# YFP-RH3 interactors in Arabidopsis thaliana leaves after Pseudomonas syringae DC3000 (HopZ1a) inoculation (rows 1–322 of 1291)

RH3 is an Arabidopsis DEAD-box RNA helicase whose zinc finger domain, according to the study, binds ubiquitin and helps activate immunity. Leaves of plants expressing YFP-tagged RH3 and of control plants without the bait were inoculated with Pseudomonas syringae pv. tomato DC3000 carrying the type III effector HopZ1a, which Arabidopsis recognizes to mount effector-triggered immunity. After eight hours, anti-GFP pull-downs from the two plant types were compared.

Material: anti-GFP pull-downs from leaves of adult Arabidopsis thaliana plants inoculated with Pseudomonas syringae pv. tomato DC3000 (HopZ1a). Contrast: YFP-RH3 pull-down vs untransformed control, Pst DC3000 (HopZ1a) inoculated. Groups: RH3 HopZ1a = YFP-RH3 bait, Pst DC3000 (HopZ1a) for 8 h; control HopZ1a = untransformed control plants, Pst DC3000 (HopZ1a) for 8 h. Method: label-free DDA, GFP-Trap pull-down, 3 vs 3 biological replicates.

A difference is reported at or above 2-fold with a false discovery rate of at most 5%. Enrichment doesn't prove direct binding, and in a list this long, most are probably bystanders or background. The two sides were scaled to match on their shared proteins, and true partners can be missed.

Of 3352 proteins compared, 1291 were enriched.

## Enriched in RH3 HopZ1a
  RH3 – DEAD-box ATP-dependent RNA helicase 3, chloroplastic | 77×, q=0.0001
  BSMT1 – Salicylate/benzoate carboxyl methyltransferase | 11×, q=0.0002
  PTAC10 – Protein PLASTID TRANSCRIPTIONALLY ACTIVE 10 | 8.7×, q=4e-05
  APF2 – Aspartyl protease family protein 2 | 8.2×, q=2e-05
  CLMP1 – Protein CLMP1 | 8.2×, q=0.0006
  rps8 – Small ribosomal subunit protein uS8c | 8×, q=9e-05
  TUBB8 – Tubulin beta-8 chain | 7.7×, q=3e-05
  RPS9 – Small ribosomal subunit protein uS9c | 7.1×, q=0.0006
  SPS1 – Sucrose-phosphate synthase 1 | 6.6×, q=3e-05
  TUBB7 – Tubulin beta-7 chain | 6.4×, q=2e-05
  rps7-A – Small ribosomal subunit protein uS7cz/uS7cy | 6.4×, q=6e-05
  MKK4 – Mitogen-activated protein kinase kinase 4 | 6.2×, q=0.0006
  RPS8A – Small ribosomal subunit protein eS8z | 6.2×, q=2e-05
  rpl16 – Large ribosomal subunit protein uL16c | 6×, q=0.0002
  SPP2 – Probable sucrose-phosphatase 2 | 5.9×, q=3e-05
  RPS13 – Small ribosomal subunit protein uS13c | 5.9×, q=3e-05
  rps11 – Small ribosomal subunit protein uS11c | 5.9×, q=3e-05
  RPS16C – Small ribosomal subunit protein uS9x | 5.6×, q=0.0002
  RPT4B – 26S proteasome regulatory subunit S10B homolog B | 5.4×, q=2e-05
  At4g38550 – Phospholipase-like protein (PEARLI 4) family protein | 5.3×, q=0.01
  rps3 – Small ribosomal subunit protein uS3c | 5.2×, q=0.0002
  CLC2 – Clathrin light chain 2 | 5.2×, q=0.0002
  rps4 – Small ribosomal subunit protein uS4c | 5.2×, q=3e-05
  rps12-A – Small ribosomal subunit protein uS12cz/uS12cy | 5.1×, q=6e-05
  rpoC2 – DNA-directed RNA polymerase subunit beta'' | 5.1×, q=0.0001
  RPT5A – 26S proteasome regulatory subunit 6A homolog A | 5×, q=2e-05
  FLN1 – Fructokinase-like 1, chloroplastic | 5×, q=0.0003
  RPN1A – 26S proteasome non-ATPase regulatory subunit 2 homolog A | 4.9×, q=3e-05
  RPS11A – Small ribosomal subunit protein uS17z | 4.8×, q=3e-05
  RPT2A – 26S proteasome regulatory subunit 4 homolog A | 4.7×, q=0.0001
  RPS20 – Small ribosomal subunit protein bS20c | 4.7×, q=5e-05
  P5CSA – Delta-1-pyrroline-5-carboxylate synthase A | 4.6×, q=0.0001
  RPS11B – Small ribosomal subunit protein uS17y | 4.5×, q=0.0003
  At5g66420 – AT5G66420 protein | 4.5×, q=0.0002
  PTAC12 – Protein PLASTID TRANSCRIPTIONALLY ACTIVE 12, chloroplastic | 4.4×, q=3e-05
  PIP1-3 – Aquaporin PIP1-3 | 4.4×, q=0.0001
  RPL10A – Large ribosomal subunit protein uL16z | 4.4×, q=0.0003
  rps15 – Small ribosomal subunit protein uS15c | 4.4×, q=3e-05
  RPT1A – 26S proteasome regulatory subunit 7 homolog A | 4.4×, q=9e-05
  TIF3C1 – Eukaryotic translation initiation factor 3 subunit C | 4.4×, q=0.002
  SEC31B – Transducin family protein / WD-40 repeat family protein | 4.3×, q=0.0002
  rps2 – Small ribosomal subunit protein uS2c | 4.3×, q=4e-05
  TPS8 – Probable alpha,alpha-trehalose-phosphate synthase [UDP-forming] 8 | 4.2×, q=0.005
  TUBA6 – Tubulin alpha-6 chain | 4.2×, q=0.0003
  PTAC3 – Plastid transcriptionally active 3 | 4.1×, q=0.0002
  FTSHI4 – Probable inactive ATP-dependent zinc metalloprotease FTSHI 4, chloroplastic | 4.1×, q=0.002
  HSP70-1 – Heat shock 70 kDa protein 1 | 4.1×, q=7e-05
  RPL10C – Large ribosomal subunit protein uL16x | 4.1×, q=0.0004
  RIQ2 – Transmembrane protein, putative (DUF1118) | 4.1×, q=0.003
  At2g05830 – Methylthioribose-1-phosphate isomerase | 4×, q=0.0005
  P5CSB – Delta-1-pyrroline-5-carboxylate synthase B | 4×, q=3e-05
  HSP70-7 – Heat shock 70 kDa protein 7, chloroplastic | 4×, q=6e-05
  RD21A – Cysteine proteinase RD21A | 3.9×, q=0.0002
  CML13 – Probable calcium-binding protein CML13 | 3.9×, q=0.0003
  ILA – ILITYHIA | 3.9×, q=0.0002
  SPD1 – Protein SEEDLING PLASTID DEVELOPMENT 1 | 3.9×, q=0.007
  RPS26A – Small ribosomal subunit protein eS26y | 3.9×, q=0.0002
  rpoB – DNA-directed RNA polymerase subunit beta | 3.9×, q=0.0004
  RPS3AA – Small ribosomal subunit protein eS1z | 3.8×, q=5e-05
  SAM1 – S-adenosylmethionine synthase 1 | 3.8×, q=0.0002
  PNG1 – Peptide-N(4)-(N-acetyl-beta-glucosaminyl)asparagine amidase | 3.8×, q=0.0002
  RPT6A – 26S proteasome regulatory subunit 8 homolog A | 3.8×, q=5e-05
  RPS3A – Small ribosomal subunit protein uS3z | 3.8×, q=5e-05
  RPS16B – Small ribosomal subunit protein uS9y | 3.8×, q=0.0005
  TIF3I1 – Eukaryotic translation initiation factor 3 subunit I | 3.7×, q=6e-05
  PTAC6 – PLASTID TRANSCRIPTIONALLY ACTIVE protein 6, chloroplastic | 3.7×, q=0.001
  GSTF8 – Glutathione S-transferase F8, chloroplastic | 3.7×, q=0.0001
  T8B10_80 – At3g60420 | 3.7×, q=7e-05
  ACT2 – Actin-2 | 3.7×, q=0.0001
  CITRX – Thioredoxin-like protein CITRX, chloroplastic | 3.7×, q=0.003
  RPS14B – Small ribosomal subunit protein uS11y | 3.7×, q=0.0001
  RPS13A/RPS13B – Small ribosomal subunit protein uS15z | 3.6×, q=0.0003
  PHOT1 – Phototropin-1 | 3.6×, q=0.0001
  FNRL – FAD/NAD(P)-binding oxidoreductase | 3.6×, q=0.01
  TUBA1 – Tubulin alpha-1 chain | 3.6×, q=0.0008
  RPL9B – Large ribosomal subunit protein uL6z/uL6y | 3.6×, q=5e-05
  At5g14170 – SWI/SNF complex component SNF12 homolog | 3.6×, q=0.01
  THFS – Formate--tetrahydrofolate ligase | 3.5×, q=0.0002
  atpE – ATP synthase epsilon chain, chloroplastic | 3.5×, q=0.0001
  RPS4D – Small ribosomal subunit protein eS4x | 3.5×, q=5e-05
  DYRKP-2A – Protein kinase superfamily protein | 3.5×, q=0.0005
  RPS23B – Small ribosomal subunit protein uS12y | 3.5×, q=0.0003
  MSRB9 – Peptide methionine sulfoxide reductase B9 | 3.5×, q=0.007
  PIP2-7 – Aquaporin PIP2-7 | 3.5×, q=0.002
  TUBB5 – Tubulin beta-5 chain | 3.5×, q=0.0004
  At1g30470 – SIT4 phosphatase-associated family protein | 3.5×, q=0.0001
  PUB44 – U-box domain-containing protein 44 | 3.4×, q=0.01
  RPL35A – Large ribosomal subunit protein uL29z | 3.4×, q=0.0006
  At1g52360 – Coatomer subunit beta'-2 | 3.4×, q=0.0001
  CRK40 – Cysteine-rich receptor-like protein kinase 40 | 3.4×, q=0.002
  RPL17 – Large ribosomal subunit protein bL17c | 3.4×, q=0.0002
  FLN2 – Fructokinase-like 2, chloroplastic | 3.4×, q=0.0002
  rpoA – DNA-directed RNA polymerase subunit alpha | 3.4×, q=0.001
  TUBB2 – Tubulin beta-2 chain | 3.4×, q=0.0002
  GAPA1 – Glyceraldehyde-3-phosphate dehydrogenase GAPA1, chloroplastic | 3.4×, q=0.0002
  CLPD – Chaperone protein ClpD, chloroplastic | 3.3×, q=5e-05
  RPL13B – Large ribosomal subunit protein eL13z | 3.3×, q=0.0003
  LHCA3 – Photosystem I chlorophyll a/b-binding protein 3-1, chloroplastic | 3.3×, q=0.004
  CHC2 – Clathrin heavy chain 2 | 3.3×, q=0.0002
  TUBB4 – Tubulin beta-4 chain | 3.3×, q=9e-05
  RPL13AC – Large ribosomal subunit protein uL13x | 3.3×, q=0.003
  RPS25E – Small ribosomal subunit protein eS25w | 3.2×, q=0.004
  NAA15 – N-terminal acetyltransferase A complex auxiliary subunit NAA15 | 3.2×, q=0.0003
  HSP90-2 – Heat shock protein 90-2 | 3.2×, q=0.0002
  CML14 – Probable calcium-binding protein CML14 | 3.2×, q=0.0007
  rpoC1 – DNA-directed RNA polymerase subunit beta' | 3.2×, q=0.0006
  PTAC2 – Pentatricopeptide repeat-containing protein At1g74850, chloroplastic | 3.2×, q=0.004
  RPL6 – Large ribosomal subunit protein uL6c | 3.2×, q=0.0001
  GH3.12 – 4-substituted benzoates-glutamate ligase GH3.12 | 3.1×, q=0.0005
  RPS15AA – Small ribosomal subunit protein uS8z/uS8w | 3.1×, q=0.002
  HSP70-3 – Heat shock 70 kDa protein 3 | 3.1×, q=0.0005
  RPL34B – Large ribosomal subunit protein eL34y | 3.1×, q=0.008
  FKFBP – 6-phosphofructo-2-kinase/fructose-2,6-bisphosphatase | 3.1×, q=0.0002
  PRP8A – Pre-mRNA-processing-splicing factor 8A | 3.1×, q=0.0009
  At2g19940 – Probable N-acetyl-gamma-glutamyl-phosphate reductase, chloroplastic | 3.1×, q=0.0001
  RPL4 – Large ribosomal subunit protein uL4c | 3.1×, q=0.001
  F15G16.210 – Eukaryotic aspartyl protease family protein | 3.1×, q=0.004
  RPL15B – Large ribosomal subunit protein eL15y | 3.1×, q=0.0001
  GFL – 109 kDa U5 small nuclear ribonucleoprotein component GFL | 3.1×, q=0.03
  CKA2 – Casein kinase II subunit alpha-2 | 3.1×, q=0.0003
  RPL15 – Large ribosomal subunit protein uL15c | 3.1×, q=0.0001
  AP1M2 – AP-1 complex subunit mu-2 | 3.1×, q=0.0006
  TOC75-3 – Protein TOC75-3, chloroplastic | 3.1×, q=0.0009
  CHC1 – Clathrin heavy chain 1 | 3×, q=0.001
  STR10 – Rhodanese-like domain-containing protein 10 | 3×, q=0.001
  RPT4A – 26S proteasome regulatory subunit 10B homolog A | 3×, q=0.02
  KOC1 – Protein KINASE OF THE OUTER CHLOROPLAST MEMBRANE 1 | 3×, q=0.02
  At1g66090 – Disease resistance protein (TIR-NBS class) | 3×, q=0.0004
  FTSH12 – ATP-dependent zinc metalloprotease FTSH 12, chloroplastic | 3×, q=0.0003
  MEE13.8 – P-loop containing nucleoside triphosphate hydrolases superfamily protein | 3×, q=0.0001
  GAPC2 – Glyceraldehyde-3-phosphate dehydrogenase GAPC2, cytosolic | 3×, q=0.0002
  RPS1 – Small ribosomal subunit protein bS1c | 3×, q=0.0001
  ndhU – NAD(P)H-quinone oxidoreductase subunit U, chloroplastic | 3×, q=0.0007
  CPN60 – Chaperonin CPN60, mitochondrial | 3×, q=0.0001
  ndhI – NAD(P)H-quinone oxidoreductase subunit I, chloroplastic | 3×, q=0.0003
  VHA-H – V-type proton ATPase subunit H | 3×, q=0.0006
  At5g36230 – ARM repeat superfamily protein | 3×, q=0.0002
  STN8 – Serine/threonine-protein kinase STN8, chloroplastic | 2.9×, q=0.0003
  MTN1 – 5'-methylthioadenosine nucleosidase | 2.9×, q=0.0005
  ASP3 – Aspartate aminotransferase 3, chloroplastic | 2.9×, q=0.0006
  TIF3B1 – Eukaryotic translation initiation factor 3 subunit B | 2.9×, q=0.0001
  SAHH2 – Adenosylhomocysteinase 2 | 2.9×, q=0.0005
  RPL5B – Large ribosomal subunit protein uL18y | 2.9×, q=0.0002
  CML12 – Calmodulin-like protein 12 | 2.9×, q=0.0003
  IQD2 – Protein IQ-DOMAIN 2 | 2.9×, q=0.002
  RPL10 – Large ribosomal subunit protein uL10c | 2.9×, q=0.0004
  ndhH – NAD(P)H-quinone oxidoreductase subunit H, chloroplastic | 2.9×, q=0.001
  PGK3 – Phosphoglycerate kinase 3, cytosolic | 2.9×, q=0.0002
  ASP1 – Aspartate aminotransferase, mitochondrial | 2.9×, q=0.0001
  TPS7 – Probable alpha,alpha-trehalose-phosphate synthase [UDP-forming] 7 | 2.9×, q=0.0003
  RPS2C – Small ribosomal subunit protein uS5x | 2.9×, q=0.0001
  SAHH1 – Adenosylhomocysteinase 1 | 2.9×, q=0.001
  TIF3K1 – Eukaryotic translation initiation factor 3 subunit K | 2.9×, q=0.0006
  DEGP7 – Protease Do-like 7 | 2.9×, q=0.006
  NIT1 – Nitrilase 1 | 2.9×, q=0.02
  HEN2 – DExH-box ATP-dependent RNA helicase DExH10 | 2.9×, q=0.002
  APS3 – ATP-sulfurylase 3, chloroplastic | 2.8×, q=7e-05
  VIII-1 – Myosin-1 | 2.8×, q=0.002
  RPN5B – 26S proteasome non-ATPase regulatory subunit 12 homolog B | 2.8×, q=0.0001
  PAC1 – Proteasome subunit alpha type-4-A | 2.8×, q=0.0006
  ndhM – NAD(P)H-quinone oxidoreductase subunit M, chloroplastic | 2.8×, q=0.01

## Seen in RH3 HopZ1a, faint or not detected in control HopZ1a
  ASPG1 – Protein ASPARTIC PROTEASE IN GUARD CELL 1 | 3/3 replicates
  At1g65220 – ARM repeat superfamily protein | 3/3 replicates
  GAPC1 – Glyceraldehyde-3-phosphate dehydrogenase GAPC1, cytosolic | 3/3 replicates
  At5g17510 – Glutamine-rich protein | 3/3 replicates
  SOBIR1 – Leucine-rich repeat receptor-like serine/threonine/tyrosine-protein kinase SOBIR1 | 3/3 replicates
  APC7 – Anaphase-promoting complex subunit 7 | 3/3 replicates
  PUB2 – U-box domain-containing protein 2 | 3/3 replicates
  T1N24.22 – Kinase family with leucine-rich repeat domain-containing protein | 3/3 replicates
  rpl20 – Large ribosomal subunit protein bL20c | 3/3 replicates
  At4g24290 – MACPF domain-containing protein At4g24290 | 3/3 replicates
  RPS24B – Small ribosomal subunit protein eS24y | 3/3 replicates
  RPL13 – Large ribosomal subunit protein uL13c | 3/3 replicates
  PSAK – Photosystem I reaction center subunit psaK, chloroplastic | 3/3 replicates
  EMB3142 – Nuclear pore complex protein (DUF3414) | 3/3 replicates
  At1g76050 – RNA pseudouridine synthase 2, chloroplastic | 3/3 replicates
  SMD3A – Small nuclear ribonucleoprotein SmD3a | 3/3 replicates
  At4g38760 – Nucleoporin (DUF3414) | 3/3 replicates
  SNL2 – Paired amphipathic helix protein Sin3-like 2 | 3/3 replicates
  At4g04180 – P-loop containing nucleoside triphosphate hydrolases superfamily protein | 3/3 replicates
  IQD23 – Protein IQ-DOMAIN 23 | 3/3 replicates
  RPS3B – Small ribosomal subunit protein uS3y | 3/3 replicates
  CRK11 – Cysteine-rich receptor-like protein kinase 11 | 3/3 replicates
  At4g31480 – Coatomer subunit beta-1 | 3/3 replicates
  At1g01440 – At1g01440 | 3/3 replicates
  AL7 – PHD finger protein ALFIN-LIKE 7 | 3/3 replicates
  At4g17560 – Large ribosomal subunit protein bL19cz | 3/3 replicates
  SCAR2 – Protein SCAR2 | 3/3 replicates
  At1g31540 – ADP-ribosyl cyclase/cyclic ADP-ribose hydrolase | 3/3 replicates
  At2g18193 – AAA-ATPase At2g18193 | 3/3 replicates
  At1g68590 – Small ribosomal subunit protein cS23z | 3/3 replicates
  RTNLB1 – Reticulon-like protein B1 | 3/3 replicates
  RPL10AB – Large ribosomal subunit protein uL1y | 3/3 replicates
  At4g30825 – Pentatricopeptide repeat-containing protein At4g30825, chloroplastic | 3/3 replicates
  PP2AA3 – Serine/threonine-protein phosphatase 2A 65 kDa regulatory subunit A gamma isoform | 3/3 replicates
  EXO70B1 – Exocyst complex component EXO70B1 | 3/3 replicates
  At1g36730 – Probable eukaryotic translation initiation factor 5-1 | 3/3 replicates
  HTD1 – Protein HEAT STRESS TOLERANT DWD 1 | 3/3 replicates
  At4g17270 – Putative MO25-like protein At4g17270 | 3/3 replicates
  RH51 – DEAD-box ATP-dependent RNA helicase 51 | 3/3 replicates
  At3g20170 – ARM repeat superfamily protein | 3/3 replicates
  RPS3C – Small ribosomal subunit protein uS3x | 3/3 replicates
  SIK1 – Serine/threonine-protein kinase 1 | 3/3 replicates
  MKK5 – Mitogen-activated protein kinase kinase 5 | 3/3 replicates
  U2AF35B – Splicing factor U2af small subunit B | 3/3 replicates
  At4g28450 – DDB1- and CUL4-associated factor 13 | 3/3 replicates
  At3g07300 – Translation initiation factor eIF2B subunit beta | 3/3 replicates
  LRK10L-2.5 – LEAF RUST 10 DISEASE-RESISTANCE LOCUS RECEPTOR-LIKE PROTEIN KINASE-like 2.5 | 3/3 replicates
  AFB3 – Protein AUXIN SIGNALING F-BOX 3 | 3/3 replicates
  At2g32450 – Uncharacterized TPR repeat-containing protein At2g32450 | 3/3 replicates
  LOTR1 – AT5g50150/MPF21_17 | 3/3 replicates
  SSL7 – Protein STRICTOSIDINE SYNTHASE-LIKE 7 | 3/3 replicates
  INO80 – Chromatin-remodeling ATPase INO80 | 3/3 replicates
  PTAC7 – Protein PLASTID TRANSCRIPTIONALLY ACTIVE 7 | 3/3 replicates
  WAKL9 – Wall-associated receptor kinase-like 9 | 3/3 replicates
  ALA11 – Probable phospholipid-transporting ATPase 11 | 3/3 replicates
  RPS2D – Small ribosomal subunit protein uS5w | 3/3 replicates
  GYRBM – DNA gyrase subunit B, mitochondrial | 3/3 replicates
  SEC15B – Exocyst complex component SEC15B | 3/3 replicates
  MAC12.8 – Nuclear factor kappa-B-binding protein | 3/3 replicates
  TUBG2 – Tubulin gamma-2 chain | 3/3 replicates
  ERDJ2A – DnaJ protein ERDJ2A | 3/3 replicates
  RPP8 – Disease resistance protein RPP8 | 3/3 replicates
  At3g21540 – Transducin family protein / WD-40 repeat family protein | 3/3 replicates
  RPS27D – Small ribosomal subunit protein eS27w | 3/3 replicates
  SFH7 – Phosphatidylinositol/phosphatidylcholine transfer protein SFH7 | 3/3 replicates
  At2g40660 – Nucleic acid-binding, OB-fold-like protein | 3/3 replicates
  HIRD11 – Dehydrin HIRD11 | 3/3 replicates
  F26G5_140 – At3g44190 | 3/3 replicates
  RAP – RAP domain-containing protein, chloroplastic | 3/3 replicates
  PLL5 – Probable protein phosphatase 2C 4 | 3/3 replicates
  CKB4 – Putative casein kinase II subunit beta-4 | 3/3 replicates
  UBP8 – Ubiquitin carboxyl-terminal hydrolase 8 | 3/3 replicates
  At1g73180 – Eukaryotic translation initiation factor 2A | 3/3 replicates
  At2g44210 – AT2G44210 protein | 3/3 replicates
  At3g07010 – Probable pectate lyase 8 | 3/3 replicates
  RPN9A – 26S proteasome non-ATPase regulatory subunit 13 homolog A | 3/3 replicates
  MASP1 – At4g03260 | 3/3 replicates
  APC3 – Calcium-dependent mitochondrial ATP-magnesium/phosphate carrier protein 3 | 3/3 replicates
  RPS7A – Small ribosomal subunit protein eS7z | 3/3 replicates
  ATERDJ2B – DnaJ / Sec63 Brl domains-containing protein | 3/3 replicates
  CDC25 – Dual specificity phosphatase Cdc25 | 3/3 replicates
  At1g61360 – G-type lectin S-receptor-like serine/threonine-protein kinase At1g61360 | 3/3 replicates
  SERGT1 – Peptidyl serine alpha-galactosyltransferase | 3/3 replicates
  At3g18640 – Zinc finger CCCH domain-containing protein 38 | 3/3 replicates
  At5g18500 – Probable receptor-like protein kinase At5g18500 | 3/3 replicates
  At2g40980 – Protein kinase superfamily protein | 3/3 replicates
  PDV2 – Plastid division protein PDV2 | 3/3 replicates
  PAT2 – AP-3 complex subunit beta | 3/3 replicates
  MDF20.5 – Isopentenyl-diphosphate delta-isomerase | 3/3 replicates
  SMB – Small nuclear ribonucleoprotein-associated protein | 3/3 replicates
  VIII-A – Myosin-3 | 3/3 replicates
  YMF19 – ATP synthase protein YMF19 | 3/3 replicates
  EMB1441 – Gb|AAF56406.1 | 3/3 replicates
  NOP56 – Nucleolar protein 56 | 3/3 replicates
  TON1A – Protein TONNEAU 1a | 3/3 replicates
  ORP1D – Oxysterol-binding protein-related protein 1D | 3/3 replicates
  CTPS3 – CTP synthase | 3/3 replicates
  XI-1 – Myosin-5 | 3/3 replicates
  ROPGAP7 – Rho GTPase-activating protein 7 | 3/3 replicates
  FSD2 – Superoxide dismutase [Fe] 2, chloroplastic | 3/3 replicates
  TBL39 – Protein trichome birefringence-like 39 | 3/3 replicates
  PP2AA2 – Serine/threonine-protein phosphatase 2A 65 kDa regulatory subunit A beta isoform | 3/3 replicates
  SEC10b – Exocyst complex component SEC10b | 3/3 replicates
  At1g33290 – P-loop containing nucleoside triphosphate hydrolases superfamily protein | 3/3 replicates
  FGT1 – Protein FORGETTER 1 | 3/3 replicates
  CPN60B4 – Chaperonin 60 subunit beta 4, chloroplastic | 3/3 replicates
  RPL18AA – 60S ribosomal protein L18A-1 | 3/3 replicates
  At1g50380 – Prolyl endopeptidase | 3/3 replicates
  CRCK2 – Calmodulin-binding receptor-like cytoplasmic kinase 2 | 3/3 replicates
  rps14 – Small ribosomal subunit protein uS14c | 3/3 replicates
  At2g44730 – Alcohol dehydrogenase transcription factor Myb/SANT-like family protein | 3/3 replicates
  At3g47490 – HNH endonuclease | 3/3 replicates
  IQM3 – IQ domain-containing protein IQM3 | 3/3 replicates
  At1g30440 – BTB/POZ domain-containing protein At1g30440 | 3/3 replicates
  At5g17760 – AAA-ATPase At5g17760 | 3/3 replicates
  AMT2 – Ammonium transporter 2 | 3/3 replicates
  NOL – Chlorophyll(ide) b reductase NOL, chloroplastic | 3/3 replicates
  At5g48900 – Probable pectate lyase 20 | 3/3 replicates
  ATRPAC42 – DNA-directed RNA polymerase family protein | 3/3 replicates
  CNGC20 – Probable cyclic nucleotide-gated ion channel 20, chloroplastic | 3/3 replicates
  CYP71B15 – Bifunctional dihydrocamalexate synthase/camalexin synthase | 3/3 replicates
  At4g22740 – AT4g22740/T12H17_130 | 3/3 replicates
  RPH1 – Resistance to phytophthora 1 | 3/3 replicates
  At5g48800 – BTB/POZ domain-containing protein At5g48800 | 3/3 replicates
  IBR5 – Protein-tyrosine-phosphatase IBR5 | 3/3 replicates
  PTM – DDT domain-containing protein PTM | 3/3 replicates
  CRCK3 – Calmodulin-binding receptor-like cytoplasmic kinase 3 | 3/3 replicates
  DF1 – Trihelix transcription factor DF1 | 3/3 replicates
  NOT11 – CCR4-NOT transcription complex subunit 11 | 3/3 replicates
  MON1 – Vacuolar fusion protein MON1 homolog | 3/3 replicates
  ASIL1 – Trihelix transcription factor ASIL1 | 3/3 replicates
  RPP1 – Probable disease resistance protein RPP1 | 3/3 replicates
  At4g19520 – Probable disease resistance protein At4g19520 | 3/3 replicates
  ARP7 – Actin-related protein 7 | 3/3 replicates
  ABCB6 – ABC transporter B family member 6 | 3/3 replicates
  HLB1 – Protein HLB1 | 3/3 replicates
  PNSL4 – Photosynthetic NDH subunit of lumenal location 4, chloroplastic | 3/3 replicates
  At3g28460 – Methyltransferase | 3/3 replicates
  SMEK1 – At3g06670/T8E24.10 | 3/3 replicates
  DYRKP-1 – AT3g17750/MIG5_4 | 3/3 replicates
  WAK2 – Wall-associated receptor kinase 2 | 3/3 replicates
  At3g11560 – AT3G11560 protein | 3/3 replicates
  At1g53900 – Translation initiation factor eIF2B subunit alpha | 3/3 replicates
  ADT1 – Arogenate dehydratase/prephenate dehydratase 1, chloroplastic | 3/3 replicates
  SAV4 – ARM-repeat/Tetratricopeptide repeat (TPR)-like protein | 3/3 replicates
  At5g52410 – Oxidoreductase/transition metal ion-binding protein | 3/3 replicates
  RPT5B – 26S proteasome regulatory subunit 6A homolog B | 3/3 replicates
  AHA2 – ATPase 2, plasma membrane-type | 3/3 replicates
  SPI – Protein SPIRRIG | 3/3 replicates
  CLD1 – Alpha/beta-Hydrolases superfamily protein | 3/3 replicates
  MNL12.14 – COP1-interacting protein-like protein | 3/3 replicates
  GCN2 – eIF-2-alpha kinase GCN2 | 3/3 replicates
  RTNLB3 – Reticulon-like protein B3 | 3/3 replicates
  MYOB3 – Myosin-binding protein 3 | 3/3 replicates
  RPP3B – Large ribosomal subunit protein P3y | 3/3 replicates
  CKL4 – Casein kinase 1-like protein 4 | 3/3 replicates
  FIE – Polycomb group protein FERTILIZATION-INDEPENDENT ENDOSPERM | 3/3 replicates
  GBSS1 – Granule-bound starch synthase 1, chloroplastic/amyloplastic | 3/3 replicates
  RS41 – RNA-binding (RRM/RBD/RNP motifs) family protein | 3/3 replicates
  At3g19120 – AT3g19120/MVI11_3 | 3/3 replicates
  OTU11 – OVARIAN TUMOR DOMAIN-containing deubiquitinating enzyme 11 | 3/3 replicates

The salicylic acid methyltransferase BSMT1 is the strongest co-purifying protein after the bait, alongside MKK4, 26S proteasome regulatory subunits (RPT4B, RPT5A, RPN1A) and PTAC10 of the plastid transcription complex. Plastid ribosomal proteins such as uS8c, uS9c and uS11c are also prominent. Tubulins enriched here may reflect nonspecific binding, since the control lacks any bait.